Gossypium hirsutum LOC107929064 (Pectinesterase inhibitor domain-containing protein)

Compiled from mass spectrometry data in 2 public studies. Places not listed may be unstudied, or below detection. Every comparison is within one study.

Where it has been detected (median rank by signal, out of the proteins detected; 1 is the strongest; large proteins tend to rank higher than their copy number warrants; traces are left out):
• mature pollen — #22 of 4400 (1 study)
• pollen — #50 of 810 (1 study)
• pollen, binucleate microspore stage — #170 of 4500 (1 study)